# Splicing factor 3B subunit 1 (sf3b1) in Xenopus tropicalis [A0A6I8QK95]

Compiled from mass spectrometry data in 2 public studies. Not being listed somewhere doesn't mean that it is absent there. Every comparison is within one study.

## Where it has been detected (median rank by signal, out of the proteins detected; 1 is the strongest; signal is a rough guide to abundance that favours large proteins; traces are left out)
• toe tip with claw	#580 of 2100 (1 study)
• embryo	#710 of 1900 (1 study)
• back skin	#1100 of 2100 (1 study)

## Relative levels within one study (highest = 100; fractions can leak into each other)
• toe tip with claw 100, back skin 30, toe tip 10

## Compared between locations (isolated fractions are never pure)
• clawless outer toe tips vs back skin [Xenopus tropicalis]: 3× lower (n=3)
• clawed inner toe tips vs back skin [Xenopus tropicalis]: 3× higher (n=3)